NADH-ubiquinone oxidoreductase chain 5 (ND5) in Mus musculus

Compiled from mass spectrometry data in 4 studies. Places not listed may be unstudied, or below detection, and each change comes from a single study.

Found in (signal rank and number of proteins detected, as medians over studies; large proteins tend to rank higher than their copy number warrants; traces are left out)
B cells; rank 2500 of 7500 (1 study)
muscle; rank 2000 of 3500 (1 study)
somites; rank 4100 of 7500 (1 study)
anterior presomitic mesoderm; rank 4400 of 7500 (1 study)
ML-1 cells; rank 4900 of 7000 (1 study)

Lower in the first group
splenic CD23+ B cells from mice, purified and stimulated in vitro | TLR9 ligand added vs none, in wild-type B cells stimulated with anti-IgM and anti-CD40 | 1.4x (n=4)
splenic CD23+ B cells from mice, purified and stimulated in vitro | TLR9 ligand added vs none, in Rock1 knockout B cells stimulated with anti-IgM and anti-CD40 | 1.4x (n=4)